Title: bioA Adenosylmethionine-8-amino-7-oxononanoate aminotransferase, Cupriavidus metallidurans

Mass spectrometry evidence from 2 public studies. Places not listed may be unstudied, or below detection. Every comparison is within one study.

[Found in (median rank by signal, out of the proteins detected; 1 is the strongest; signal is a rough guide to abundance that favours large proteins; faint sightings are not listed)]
* cultured cells	no. 690 of 1900 (2 studies, 230 to 1200)

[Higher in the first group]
* Cupriavidus metallidurans CH34 cells in mineral water | copper (5 days) vs untreated | 2.1x (n=3)
* Cupriavidus metallidurans CH34 cells in mineral water | copper ions (2 days) vs untreated | 3.1x (n=3)
* Cupriavidus metallidurans CH34 cells in mineral water | copper ions (3 days) vs untreated | 2.9x (n=3)
* Cupriavidus metallidurans CH34 cells in mineral water | copper ions (4 days) vs untreated | 2.4x (n=3)